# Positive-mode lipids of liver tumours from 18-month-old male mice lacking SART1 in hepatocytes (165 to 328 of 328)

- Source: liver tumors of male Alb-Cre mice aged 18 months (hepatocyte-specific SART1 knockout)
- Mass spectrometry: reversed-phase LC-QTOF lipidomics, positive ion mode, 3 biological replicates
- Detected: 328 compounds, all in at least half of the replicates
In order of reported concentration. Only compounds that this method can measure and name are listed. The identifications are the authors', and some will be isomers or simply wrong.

165. TG 14:0_16:1_22:6
166. TG 18:1_18:1_24:0
167. TG 20:1_22:5_22:6
168. TG 54:4
169. TG 14:0_18:2_20:5
170. TG 14:1_16:1_18:2
171. TG 56:10
172. TG 50:2
173. DG 18:2_20:2
174. SM 38:1;O2
175. SM 41:2;O2
176. TG 17:1_18:2_22:6
177. TG 15:0_18:2_22:6
178. CAR 18:2
179. CAR 16:1
180. CAR 18:1;O
181. DG 18:1_20:1
182. DG 18:2_20:1
183. TG 14:0_18:2_18:4
184. TG 12:0_16:1_18:2
185. TG 20:2_22:6_22:6
186. SM 40:2;O2
187. TG 16:0_18:1_24:0
188. TG 10:0_16:0_18:1
189. TG 10:0_16:0_18:2
190. TG 62:5
191. SM 33:1;O2
192. TG 15:0_16:0_16:1
193. TG 17:1_18:2_18:3
194. TG 14:0_14:0_20:4
195. TG 18:1_18:1_21:0
196. TG 14:0_16:1_17:1
197. BMP 18:1_22:6
198. DG 18:2_22:4
199. DG 18:1_22:5
200. CAR 20:0
201. LPC 16:1
202. SM 43:4;O2
203. TG 18:1_18:1_18:1;O
204. TG 16:0_18:1_18:2;O
205. TG 16:1_17:2_18:2
206. TG 15:0_16:0_22:6
207. TG 14:0_18:3_22:6
208. Sphingosine
209. BMP 22:5_22:6
210. TG 59:9
211. TG O-18:0_16:0_18:2
212. DG 18:0_22:6
213. TG 18:1_20:3_24:0
214. BMP 18:2_22:6
215. TG 14:0_22:6_22:6
216. CAR 14:1
217. TG O-18:0_18:1_18:2
218. SM 34:2;O2
219. LPC 20:2
220. TG 20:4_22:6_22:6
221. TG 16:0_18:1_18:3;O
222. DG 18:1_22:4
223. TG 16:0_18:1_8:0
224. CAR 14:0
225. TG 18:1_18:2_23:0
226. TG 16:0_18:1_18:1;O
227. TG 18:1_18:1_18:2;O
228. TG 15:1_16:1_18:2
229. DG 18:1_24:5
230. TG 18:2_18:2_23:0
231. LPC 20:1
232. SM 34:0;O2
233. TG O-20:1_16:0_18:1
234. TG 16:0_18:2_9:0;CHO
235. TG 14:0_16:1_18:4
236. SM 39:1;O2
237. TG 22:4_22:6_22:6
238. SM 35:4;O2
239. DG 20:1_20:4
240. DG 18:1_24:6
241. TG O-18:1_16:0_18:2
242. DG 16:1_22:6
243. SM 36:2;O2
244. TG 18:1_18:1_18:3;O
245. LPC 19:0
246. TG 16:0_18:1_9:0;CHO
247. DG 14:0_18:2
248. LPC 20:0
249. TG O-20:0_18:1_18:2
250. TG O-16:0_16:0_22:4
251. TG O-20:1_18:1_18:2
252. TG 18:1_18:1_26:0
253. TG 16:0_18:1_26:0
254. DG 18:2_22:6
255. TG 18:1_18:1_23:0
256. TG O-18:0_16:0_18:1
257. SM 37:1;O2
258. TG 16:0_18:2_22:6;O
259. TG 13:0_16:1_18:2
260. LPC 17:0
261. TG 18:1_18:2_18:2;O
262. TG O-16:0_16:0_18:1
263. TG 16:0_18:1_22:6;O
264. DG 17:1_18:1
265. TG O-16:0_16:0_18:2
266. TG 16:0_18:2_18:2;O
267. TG O-18:0_18:1_20:1
268. CAR 22:0
269. TG O-20:0_16:0_18:1
270. TG 50:3
271. TG 10:0_16:0_20:4
272. TG 16:0_18:1_23:0
273. SM 35:1;O2
274. DG 16:1_20:4
275. TG 16:0_18:2_8:0
276. DG 18:1_22:3
277. DG 16:0_17:1
278. CAR 18:2;O
279. LPC 22:5
280. TG 12:1_16:0_22:6
281. TG 14:0_15:1_16:1
282. TG O-18:0_18:0_22:4
283. DG 18:2_24:6
284. DG 18:2_18:3
285. TG 18:1_18:2_8:0
286. SM 43:2;O2
287. TG 55:9
288. SM 32:1;O2
289. TG 12:0_12:1_16:0
290. TG 18:1_18:1_25:0
291. DG 17:0_18:1
292. TG 10:0_18:2_18:2
293. DG 16:2_18:2
294. SM 43:1;O2
295. DG 20:3_22:6
296. TG O-20:0_18:1_20:1
297. DG 20:4_22:6
298. SM 40:0;O2
299. TG 15:2_16:0_22:6
300. DG 17:0_22:6
301. DG 17:1_18:2
302. TG 16:0_18:1_8:0;CHO
303. TG O-20:0_16:0_20:1
304. DG 15:0_18:2
305. LPC 22:0
306. DG 18:2_19:0
307. TG O-16:1_18:1_18:2
308. LPC 18:3
309. TG 16:0_18:1_25:0
310. DG 18:1_24:4
311. TG O-18:0_16:0_18:0
312. TG O-20:1_20:1_20:1
313. SM 36:0;O2
314. DG 18:1_22:1
315. DG 18:2_22:1
316. DG 17:0_20:4
317. TG 16:1_18:2_8:0
318. TG O-20:0_18:0_22:4
319. TG 16:0_22:6_8:0
320. SM 42:0;O2
321. LPC 22:1
322. TG 16:0_20:4_8:0
323. TG 16:1_18:2_16:1;O
324. SM 38:0;O2
325. DG 18:1_24:1
326. DG 15:0_20:4
327. SM 42:4;O2
328. DG 18:1_19:0